TG 18:2_38:6

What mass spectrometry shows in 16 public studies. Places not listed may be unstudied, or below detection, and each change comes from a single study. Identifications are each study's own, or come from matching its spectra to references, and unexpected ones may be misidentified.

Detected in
blood plasma (Homo sapiens) [4 studies]
liver (Mus musculus) [2 studies]
blood serum (Homo sapiens) [1 study]
umbilical cord blood plasma (Homo sapiens) [1 study]
feces (Homo sapiens) [1 study]
A549 cells (Homo sapiens) [1 study]
T3M4 cells (Homo sapiens) [1 study]
liver tumor (Mus musculus) [1 study]
blood plasma (Mus musculus) [1 study]
white adipose tissue (Myotis lucifugus) [1 study]
liver (Rattus norvegicus) [1 study]

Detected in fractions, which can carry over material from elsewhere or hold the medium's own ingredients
SH-SY5Y cells, endolysosomes (Homo sapiens) [1 study]

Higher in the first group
plasma of mice bearing A375 human melanoma xenografts; long-chain triglyceride ketogenic diet vs control diet: 2.9-fold (n=11)
plasma of mice bearing A375 human melanoma xenografts; LCT-MCT ketogenic diet vs control diet: 3-fold (n=10)
plasma of mice bearing WM3000 human melanoma xenografts; long-chain triglyceride ketogenic diet vs control diet: 6.3-fold (n=12)
plasma of mice bearing WM3000 human melanoma xenografts; LCT-MCT ketogenic diet vs control diet: 7.6-fold (n=12); this study has 2 more such comparisons
bone marrow-derived macrophages from male C57BL/6J mice; TLR2 ligand (48 h) vs no ligand, both preloaded with acetylated LDL: 1.6-fold (n=4)
bone marrow-derived macrophages from male C57BL/6J mice; TLR3 ligand (48 h) vs no ligand, both preloaded with acetylated LDL: 6.8-fold (n=4)
bone marrow-derived macrophages from male C57BL/6J mice; TLR4 ligand (48 h) vs no ligand, both preloaded with acetylated LDL: 17-fold (n=4)
bone marrow-derived macrophages from male C57BL/6J mice; TLR7 ligand (48 h) vs no ligand, both preloaded with acetylated LDL: 12-fold (n=4)
bone marrow-derived macrophages from male C57BL/6J mice; TLR9 ligand (48 h) vs no ligand, both preloaded with acetylated LDL: 1.8-fold (n=4)
liver of adult male C57BL/6N mice; high fat diet vs control diet, both PBS injected: 5.2-fold (n=4)

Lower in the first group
liver of adult male mice; chronic 10% CCl4 vs olive oil control: 1.9-fold (n=6)